Title: ABC transporter, ATP-binding protein (FTN_0141) in Francisella tularensis

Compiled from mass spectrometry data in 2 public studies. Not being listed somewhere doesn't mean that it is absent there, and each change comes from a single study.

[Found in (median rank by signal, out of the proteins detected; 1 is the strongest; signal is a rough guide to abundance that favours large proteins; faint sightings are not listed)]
cultured cells  #380 of 1300 (1 study)

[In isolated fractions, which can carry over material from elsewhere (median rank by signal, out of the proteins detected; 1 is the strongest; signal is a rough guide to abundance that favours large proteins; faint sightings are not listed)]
cultured cells, membranes  #150 of 1100 (1 study)

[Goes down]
membrane-enriched fraction of Francisella tularensis subsp. novicida U112 cultures; lpxD1 null mutant vs wild type, both at 18 °C: 2.5-fold (n=3)
membrane-enriched fraction of Francisella tularensis subsp. novicida U112 cultures; lpxD1 null mutant vs wild type, both at 21 °C: 1.6-fold (n=3)